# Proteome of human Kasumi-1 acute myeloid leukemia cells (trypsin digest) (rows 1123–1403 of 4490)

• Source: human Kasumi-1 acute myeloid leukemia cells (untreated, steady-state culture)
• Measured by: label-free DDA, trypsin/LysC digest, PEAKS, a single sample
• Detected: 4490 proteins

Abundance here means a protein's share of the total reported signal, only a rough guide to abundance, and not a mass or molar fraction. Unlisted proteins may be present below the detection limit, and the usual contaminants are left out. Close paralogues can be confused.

| Rank | Gene name | Description | Amount (ppm) |
| --- | --- | --- | --- |
| 1123 | WDR5 | WD repeat-containing protein 5 | 95 |
| 1124 | EIF2B1 | Translation initiation factor eIF2B subunit alpha | 95 |
| 1125 | TRMT1 | tRNA (guanine(26)-N(2))-dimethyltransferase | 95 |
| 1126 | PNPO | Pyridoxine-5'-phosphate oxidase | 95 |
| 1127 | RCOR1 | REST corepressor 1 | 94 |
| 1128 | TES | Testin | 94 |
| 1129 | CLPB | Mitochondrial disaggregase | 94 |
| 1130 | XRCC1 | DNA repair protein XRCC1 | 94 |
| 1131 | PTPA | Serine/threonine-protein phosphatase 2A activator | 94 |
| 1132 | ECHS1 | Enoyl-CoA hydratase, mitochondrial | 94 |
| 1133 | ADGRE5 | Adhesion G protein-coupled receptor E5 | 94 |
| 1134 | USO1 | General vesicular transport factor p115 | 93 |
| 1135 | ACTL8 | Actin-like protein 8 | 93 |
| 1136 | HNRNPH2 | Heterogeneous nuclear ribonucleoprotein H2 | 93 |
| 1137 | EXOSC2 | Exosome complex component RRP4 | 93 |
| 1138 | SUCLA2 | Succinate--CoA ligase [ADP-forming] subunit beta, mitochondrial | 93 |
| 1139 | WARS1 | Tryptophan--tRNA ligase, cytoplasmic | 93 |
| 1140 | CORO1B | Coronin-1B | 92 |
| 1141 | WAS | Actin nucleation-promoting factor WAS | 92 |
| 1142 | PDCL3 | Phosducin-like protein 3 | 92 |
| 1143 | NDUFS3 | NADH dehydrogenase [ubiquinone] iron-sulfur protein 3, mitochondrial | 92 |
| 1144 | CTSZ | Cathepsin Z | 92 |
| 1145 | CA8 | Carbonic anhydrase-related protein | 92 |
| 1146 | MRC2 | C-type mannose receptor 2 | 92 |
| 1147 | ICAM3 | Intercellular adhesion molecule 3 | 92 |
| 1148 | VPS29 | Vacuolar protein sorting-associated protein 29 | 92 |
| 1149 | MTOR | Serine/threonine-protein kinase mTOR | 92 |
| 1150 | RPRD1A | Regulation of nuclear pre-mRNA domain-containing protein 1A | 92 |
| 1151 | MT-ATP6 | ATP synthase F(0) complex subunit a | 92 |
| 1152 | NBAS | NBAS subunit of NRZ tethering complex | 92 |
| 1153 | SUGP2 | SURP and G-patch domain-containing protein 2 | 91 |
| 1154 | HSPA4L | Heat shock 70 kDa protein 4L | 91 |
| 1155 | WDHD1 | WD repeat and HMG-box DNA-binding protein 1 | 91 |
| 1156 | LAMP1 | Lysosome-associated membrane glycoprotein 1 | 91 |
| 1157 | ADISSP | Adipose-secreted signaling protein | 91 |
| 1158 | POLR1A | DNA-directed RNA polymerase I subunit RPA1 | 91 |
| 1159 | PRPF31 | U4/U6 small nuclear ribonucleoprotein Prp31 | 91 |
| 1160 | GYG1 | Glycogenin-1 | 91 |
| 1161 | CMSS1 | Protein CMSS1 | 90 |
| 1162 | YKT6 | Synaptobrevin homolog YKT6 | 90 |
| 1163 | DYNLL1 | Dynein light chain 1, cytoplasmic | 90 |
| 1164 | MRPS34 | Small ribosomal subunit protein mS34 | 90 |
| 1165 | DNAJC13 | DnaJ homolog subfamily C member 13 | 90 |
| 1166 | CD33 | Myeloid cell surface antigen CD33 | 90 |
| 1167 | MSH2 | DNA mismatch repair protein Msh2 | 90 |
| 1168 | PLCG2 | 1-phosphatidylinositol 4,5-bisphosphate phosphodiesterase gamma-2 | 90 |
| 1169 | UBQLN1 | Ubiquilin-1 | 90 |
| 1170 | SNX3 | Sorting nexin-3 | 90 |
| 1171 | BSG | Basigin | 90 |
| 1172 | PTER | N-acetyltaurine hydrolase | 89 |
| 1173 | GSR | Glutathione reductase, mitochondrial | 89 |
| 1174 | METAP1 | Methionine aminopeptidase 1 | 89 |
| 1175 | AUP1 | Lipid droplet-regulating VLDL assembly factor AUP1 | 89 |
| 1176 | KYAT3 | Kynurenine--oxoglutarate transaminase 3 | 89 |
| 1177 | MRPS16 | Small ribosomal subunit protein bS16m | 89 |
| 1178 | XPO7 | Exportin-7 | 88 |
| 1179 | DR1 | Protein Dr1 | 88 |
| 1180 | OTUD6B | Deubiquitinase OTUD6B | 88 |
| 1181 | OSTC | Oligosaccharyltransferase complex subunit OSTC | 88 |
| 1182 | ERO1A | ERO1-like protein alpha | 88 |
| 1183 | TMOD3 | Tropomodulin-3 | 87 |
| 1184 | CPT2 | Carnitine O-palmitoyltransferase 2, mitochondrial | 87 |
| 1185 | LSS | Lanosterol synthase | 87 |
| 1186 | ABI1 | Abl interactor 1 | 87 |
| 1187 | GFPT1 | Glutamine--fructose-6-phosphate aminotransferase [isomerizing] 1 | 87 |
| 1188 | VRK1 | Serine/threonine-protein kinase VRK1 | 87 |
| 1189 | ZC3HAV1L | Zinc finger CCCH-type antiviral protein 1-like | 86 |
| 1190 | AMPD2 | AMP deaminase 2 | 86 |
| 1191 | PRP4K | Serine/threonine-protein kinase PRP4 homolog | 86 |
| 1192 | CPT1A | Carnitine O-palmitoyltransferase 1, liver isoform | 86 |
| 1193 | AP2B1 | AP-2 complex subunit beta | 86 |
| 1194 | GYS1 | Glycogen [starch] synthase, muscle | 85 |
| 1195 | MTHFD1L | Monofunctional C1-tetrahydrofolate synthase, mitochondrial | 85 |
| 1196 | WDR82 | WD repeat-containing protein 82 | 85 |
| 1197 | DYNLRB1 | Dynein light chain roadblock-type 1 | 85 |
| 1198 | NDUFAF2 | NADH dehydrogenase [ubiquinone] 1 alpha subcomplex assembly factor 2 | 85 |
| 1199 | TIMM10 | Mitochondrial import inner membrane translocase subunit Tim10 | 85 |
| 1200 | PTPRA | Receptor-type tyrosine-protein phosphatase alpha | 85 |
| 1201 | TMA16 | Translation machinery-associated protein 16 | 85 |
| 1202 | COPS3 | COP9 signalosome complex subunit 3 | 85 |
| 1203 | NOL7 | U3 small nucleolar RNA-associated protein NOL7 | 85 |
| 1204 | CSTF2 | Cleavage stimulation factor subunit 2 | 84 |
| 1205 | ATAD1 | Outer mitochondrial transmembrane helix translocase | 84 |
| 1206 | NXF1 | Nuclear RNA export factor 1 | 84 |
| 1207 | RTN4 | Reticulon-4 | 84 |
| 1208 | DAP3 | Small ribosomal subunit protein mS29 | 84 |
| 1209 | EXOSC6 | Exosome complex component MTR3 | 84 |
| 1210 | ACO1 | Cytoplasmic aconitate hydratase | 84 |
| 1211 | KRR1 | KRR1 small subunit processome component homolog | 84 |
| 1212 | SMS | Spermine synthase | 84 |
| 1213 | CLEC11A | C-type lectin domain family 11 member A | 84 |
| 1214 | DOCK11 | Dedicator of cytokinesis protein 11 | 83 |
| 1215 | PFDN4 | Prefoldin subunit 4 | 83 |
| 1216 | LIMS1 | LIM and senescent cell antigen-like-containing domain protein 1 | 83 |
| 1217 | SEC62 | Translocation protein SEC62 | 83 |
| 1218 | POLD1 | DNA polymerase delta catalytic subunit | 83 |
| 1219 | STRAP | Serine-threonine kinase receptor-associated protein | 83 |
| 1220 | SEC13 | Protein SEC13 homolog | 83 |
| 1221 | EIF2B2 | Translation initiation factor eIF2B subunit beta | 82 |
| 1222 | MAP1S | Microtubule-associated protein 1S | 82 |
| 1223 | WDR55 | WD repeat-containing protein 55 | 82 |
| 1224 | GAMT | Guanidinoacetate N-methyltransferase | 82 |
| 1225 | GAPVD1 | GTPase-activating protein and VPS9 domain-containing protein 1 | 81 |
| 1226 | NOSIP | Nitric oxide synthase-interacting protein | 81 |
| 1227 | NSA2 | Ribosome biogenesis protein NSA2 homolog | 81 |
| 1228 | THOP1 | Thimet oligopeptidase | 81 |
| 1229 | LSM7 | U6 snRNA-associated Sm-like protein LSm7 | 81 |
| 1230 | PRTN3 | Myeloblastin | 81 |
| 1231 | CCDC12 | Coiled-coil domain-containing protein 12 | 81 |
| 1232 | PLEK | Pleckstrin | 81 |
| 1233 | WDR75 | WD repeat-containing protein 75 | 81 |
| 1234 | WDR43 | WD repeat-containing protein 43 | 81 |
| 1235 | LIG1 | DNA ligase 1 | 80 |
| 1236 | MBOAT7 | Membrane-bound acylglycerophosphatidylinositol O-acyltransferase MBOAT7 | 80 |
| 1237 | NUP88 | Nuclear pore complex protein Nup88 | 80 |
| 1238 | GNG7 | Guanine nucleotide-binding protein G(I)/G(S)/G(O) subunit gamma-7 | 80 |
| 1239 | FDPS | Farnesyl pyrophosphate synthase | 80 |
| 1240 | COASY | Bifunctional coenzyme A synthase | 80 |
| 1241 | SUPT6H | Transcription elongation factor SPT6 | 80 |
| 1242 | ALDH9A1 | 4-trimethylaminobutyraldehyde dehydrogenase | 79 |
| 1243 | DIP2B | Disco-interacting protein 2 homolog B | 79 |
| 1244 | CWC15 | Spliceosome-associated protein CWC15 homolog | 79 |
| 1245 | POGLUT3 | Protein O-glucosyltransferase 3 | 79 |
| 1246 | PTRHD1 | Putative peptidyl-tRNA hydrolase PTRHD1 | 78 |
| 1247 | CAPNS1 | Calpain small subunit 1 | 78 |
| 1248 | ERAP1 | Endoplasmic reticulum aminopeptidase 1 | 78 |
| 1249 | ILVBL | 2-hydroxyacyl-CoA lyase 2 | 78 |
| 1250 | UQCRFS1 | Cytochrome b-c1 complex subunit Rieske, mitochondrial | 78 |
| 1251 | NDUFB11 | NADH dehydrogenase [ubiquinone] 1 beta subcomplex subunit 11, mitochondrial | 78 |
| 1252 | PLXND1 | Plexin-D1 | 78 |
| 1253 | MYO1F | Unconventional myosin-If | 78 |
| 1254 | ZPR1 | Zinc finger protein ZPR1 | 78 |
| 1255 | H3C1 | Histone H3.1 | 78 |
| 1256 | MT-ATP8 | ATP synthase F(0) complex subunit 8 | 77 |
| 1257 | SRSF5 | Serine/arginine-rich splicing factor 5 | 77 |
| 1258 | SURF4 | Surfeit locus protein 4 | 77 |
| 1259 | CEP131 | Centrosomal protein of 131 kDa | 77 |
| 1260 | NDUFB10 | NADH dehydrogenase [ubiquinone] 1 beta subcomplex subunit 10 | 77 |
| 1261 | TXLNA | Alpha-taxilin | 77 |
| 1262 | ATP5F1E | ATP synthase F(1) complex subunit epsilon, mitochondrial | 77 |
| 1263 | IK | Protein Red | 76 |
| 1264 | PNO1 | RNA-binding protein PNO1 | 76 |
| 1265 | GCA | Grancalcin | 76 |
| 1266 | ALDH6A1 | Methylmalonate-semialdehyde/malonate-semialdehyde dehydrogenase [acylating], mitochondrial | 76 |
| 1267 | ARHGAP45 | Rho GTPase-activating protein 45 | 76 |
| 1268 | TRMT10C | tRNA methyltransferase 10 homolog C | 76 |
| 1269 | DCK | Deoxycytidine kinase | 76 |
| 1270 | SNRPGP15 | Putative small nuclear ribonucleoprotein G-like protein 15 | 76 |
| 1271 | IGSF8 | Immunoglobulin superfamily member 8 | 76 |
| 1272 | SCAF11 | Protein SCAF11 | 76 |
| 1273 | BLVRB | Flavin reductase (NADPH) | 76 |
| 1274 | DUS3L | tRNA-dihydrouridine(47) synthase [NAD(P)(+)]-like | 76 |
| 1275 | EDC3 | Enhancer of mRNA-decapping protein 3 | 76 |
| 1276 | PELP1 | Proline-, glutamic acid- and leucine-rich protein 1 | 75 |
| 1277 | WDR46 | WD repeat-containing protein 46 | 75 |
| 1278 | SBNO1 | Protein strawberry notch homolog 1 | 75 |
| 1279 | IDH3G | Isocitrate dehydrogenase [NAD] subunit gamma, mitochondrial | 75 |
| 1280 | UQCRB | Cytochrome b-c1 complex subunit 7 | 75 |
| 1281 | HBS1L | HBS1-like protein | 74 |
| 1282 | GPS1 | COP9 signalosome complex subunit 1 | 74 |
| 1283 | MCCC2 | Methylcrotonoyl-CoA carboxylase beta chain, mitochondrial | 74 |
| 1284 | SPTLC1 | Serine palmitoyltransferase 1 | 74 |
| 1285 | ELOB | Elongin-B | 74 |
| 1286 | NPC2 | NPC intracellular cholesterol transporter 2 | 74 |
| 1287 | MAP2K1 | Dual specificity mitogen-activated protein kinase kinase 1 | 74 |
| 1288 | DENR | Density-regulated protein | 74 |
| 1289 | CSNK2A2 | Casein kinase II subunit alpha' | 74 |
| 1290 | TIMM8B | Mitochondrial import inner membrane translocase subunit Tim8 B | 74 |
| 1291 | RPS27L | Ribosomal protein eS27-like | 74 |
| 1292 | COPE | Coatomer subunit epsilon | 74 |
| 1293 | TYMS | Thymidylate synthase | 73 |
| 1294 | CLTB | Clathrin light chain B | 73 |
| 1295 | DIS3 | Exosome complex exonuclease RRP44 | 73 |
| 1296 | PPIF | Peptidyl-prolyl cis-trans isomerase F, mitochondrial | 73 |
| 1297 | ELOC | Elongin-C | 73 |
| 1298 | CNOT1 | CCR4-NOT transcription complex subunit 1 | 73 |
| 1299 | RBM8A | RNA-binding protein 8A | 73 |
| 1300 | UQCRH | Cytochrome b-c1 complex subunit 6, mitochondrial | 73 |
| 1301 | PPP1R14B | Protein phosphatase 1 regulatory subunit 14B | 73 |
| 1302 | EDIL3 | EGF-like repeat and discoidin I-like domain-containing protein 3 | 73 |
| 1303 | CARS2 | Probable cysteine--tRNA ligase, mitochondrial | 73 |
| 1304 | DAG1 | Dystroglycan 1 | 73 |
| 1305 | MOV10 | Helicase MOV-10 | 73 |
| 1306 | PTCD3 | Small ribosomal subunit protein mS39 | 73 |
| 1307 | TACO1 | Translational activator of cytochrome c oxidase 1 | 73 |
| 1308 | DNAJA1 | DnaJ homolog subfamily A member 1 | 73 |
| 1309 | SAFB | Scaffold attachment factor B1 | 73 |
| 1310 | NPM3 | Nucleoplasmin-3 | 72 |
| 1311 | NUP205 | Nuclear pore complex protein Nup205 | 72 |
| 1312 | AASDHPPT | L-aminoadipate-semialdehyde dehydrogenase-phosphopantetheinyl transferase | 72 |
| 1313 | PALS2 | Protein PALS2 | 72 |
| 1314 | COX5A | Cytochrome c oxidase subunit 5A, mitochondrial | 72 |
| 1315 | CPSF2 | Cleavage and polyadenylation specificity factor subunit 2 | 72 |
| 1316 | GNA13 | Guanine nucleotide-binding protein subunit alpha-13 | 71 |
| 1317 | MEPCE | 7SK snRNA methylphosphate capping enzyme | 71 |
| 1318 | FANCI | Fanconi anemia group I protein | 71 |
| 1319 | POLR1E | DNA-directed RNA polymerase I subunit RPA49 | 71 |
| 1320 | RFC5 | Replication factor C subunit 5 | 71 |
| 1321 | IGF1R | Insulin-like growth factor 1 receptor | 70 |
| 1322 | RBM22 | Pre-mRNA-splicing factor RBM22 | 70 |
| 1323 | PRPSAP1 | Phosphoribosyl pyrophosphate synthase-associated protein 1 | 70 |
| 1324 | MIX23 | Protein MIX23 | 70 |
| 1325 | GTF2E1 | General transcription factor IIE subunit 1 | 70 |
| 1326 | RPTOR | Regulatory-associated protein of mTOR | 70 |
| 1327 | WAPL | Wings apart-like protein homolog | 70 |
| 1328 | MGMT | Methylated-DNA--protein-cysteine methyltransferase | 70 |
| 1329 | RSU1 | Ras suppressor protein 1 | 70 |
| 1330 | H1-2 | Histone H1.2 | 69 |
| 1331 | ACADM | Medium-chain specific acyl-CoA dehydrogenase, mitochondrial | 69 |
| 1332 | ATXN2 | Ataxin-2 | 69 |
| 1333 | MPHOSPH10 | U3 small nucleolar ribonucleoprotein protein MPP10 | 69 |
| 1334 | NRGN | Neurogranin | 69 |
| 1335 | RB1 | Retinoblastoma-associated protein | 69 |
| 1336 | RECQL | ATP-dependent DNA helicase Q1 | 69 |
| 1337 | SAP30BP | SAP30-binding protein | 69 |
| 1338 | RBM5 | RNA-binding protein 5 | 69 |
| 1339 | ALDH4A1 | Delta-1-pyrroline-5-carboxylate dehydrogenase, mitochondrial | 69 |
| 1340 | CDC73 | Parafibromin | 69 |
| 1341 | TBL2 | Transducin beta-like protein 2 | 68 |
| 1342 | RFC3 | Replication factor C subunit 3 | 68 |
| 1343 | MYG1 | MYG1 exonuclease | 68 |
| 1344 | NOC2L | Nucleolar complex protein 2 homolog | 68 |
| 1345 | MED28 | Mediator of RNA polymerase II transcription subunit 28 | 68 |
| 1346 | PFDN1 | Prefoldin subunit 1 | 68 |
| 1347 | DCAF13 | DDB1- and CUL4-associated factor 13 | 68 |
| 1348 | CBX8 | Chromobox protein homolog 8 | 68 |
| 1349 | ZC3H4 | Zinc finger CCCH domain-containing protein 4 | 68 |
| 1350 | ROCK2 | Rho-associated protein kinase 2 | 68 |
| 1351 | RPL7L1 | Ribosomal protein uL30-like | 67 |
| 1352 | ATP11C | Phospholipid-transporting ATPase IG | 67 |
| 1353 | DDX10 | Probable ATP-dependent RNA helicase DDX10 | 67 |
| 1354 | BAG2 | BAG family molecular chaperone regulator 2 | 67 |
| 1355 | STT3B | Dolichyl-diphosphooligosaccharide--protein glycosyltransferase subunit STT3B | 67 |
| 1356 | DHX37 | Probable ATP-dependent RNA helicase DHX37 | 67 |
| 1357 | UBAP2 | Ubiquitin-associated protein 2 | 67 |
| 1358 | RAB10 | Ras-related protein Rab-10 | 67 |
| 1359 | UBR7 | Putative E3 ubiquitin-protein ligase UBR7 | 67 |
| 1360 | MESD | LRP chaperone MESD | 66 |
| 1361 | IWS1 | Protein IWS1 homolog | 66 |
| 1362 | PDHX | Pyruvate dehydrogenase protein X component, mitochondrial | 66 |
| 1363 | DNAJC2 | DnaJ homolog subfamily C member 2 | 66 |
| 1364 | RFC4 | Replication factor C subunit 4 | 66 |
| 1365 | CDKN2AIP | CDKN2A-interacting protein | 66 |
| 1366 | GIT1 | ARF GTPase-activating protein GIT1 | 66 |
| 1367 | DNAJC3 | DnaJ homolog subfamily C member 3 | 66 |
| 1368 | NENF | Neudesin | 66 |
| 1369 | FAM234A | Protein FAM234A | 66 |
| 1370 | PREP | Prolyl endopeptidase | 66 |
| 1371 | COA4 | Cytochrome c oxidase assembly factor 4 homolog, mitochondrial | 66 |
| 1372 | KIF4A | Chromosome-associated kinesin KIF4A | 66 |
| 1373 | THOC1 | THO complex subunit 1 | 65 |
| 1374 | GNPDA1 | Glucosamine-6-phosphate deaminase 1 | 65 |
| 1375 | PTPN23 | Tyrosine-protein phosphatase non-receptor type 23 | 65 |
| 1376 | NCOA5 | Nuclear receptor coactivator 5 | 65 |
| 1377 | TBC1D15 | TBC1 domain family member 15 | 65 |
| 1378 | MRPL4 | Large ribosomal subunit protein uL4m | 65 |
| 1379 | TSG101 | Tumor susceptibility gene 101 protein | 65 |
| 1380 | NKRF | NF-kappa-B-repressing factor | 65 |
| 1381 | CD74 | HLA class II histocompatibility antigen gamma chain | 65 |
| 1382 | RTF1 | RNA polymerase-associated protein RTF1 homolog | 65 |
| 1383 | KLRG2 | Killer cell lectin-like receptor subfamily G member 2 | 65 |
| 1384 | SMC4 | Structural maintenance of chromosomes protein 4 | 65 |
| 1385 | AKR1B1 | Aldo-keto reductase family 1 member B1 | 65 |
| 1386 | DDX52 | Probable ATP-dependent RNA helicase DDX52 | 65 |
| 1387 | PPP2CA | Serine/threonine-protein phosphatase 2A catalytic subunit alpha isoform | 64 |
| 1388 | RPAP3 | RNA polymerase II-associated protein 3 | 64 |
| 1389 | GALNT2 | Polypeptide N-acetylgalactosaminyltransferase 2 | 64 |
| 1390 | CPSF1 | Cleavage and polyadenylation specificity factor subunit 1 | 64 |
| 1391 | SMPDL3B | Acid sphingomyelinase-like phosphodiesterase 3b | 64 |
| 1392 | GDI1 | Rab GDP dissociation inhibitor alpha | 64 |
| 1393 | MSRA | Mitochondrial peptide methionine sulfoxide reductase | 64 |
| 1394 | POP1 | Ribonucleases P/MRP protein subunit POP1 | 64 |
| 1395 | IVD | Isovaleryl-CoA dehydrogenase, mitochondrial | 64 |
| 1396 | ELAC2 | Zinc phosphodiesterase ELAC protein 2 | 64 |
| 1397 | MCMBP | Mini-chromosome maintenance complex-binding protein | 64 |
| 1398 | UFL1 | E3 UFM1-protein ligase 1 | 64 |
| 1399 | SRSF1 | Serine/arginine-rich splicing factor 1 | 63 |
| 1400 | WDR12 | Ribosome biogenesis protein WDR12 | 63 |
| 1401 | PPP1R7 | Protein phosphatase 1 regulatory subunit 7 | 63 |
| 1402 | DARS2 | Aspartate--tRNA ligase, mitochondrial | 63 |
| 1403 | GPKOW | G-patch domain and KOW motifs-containing protein | 63 |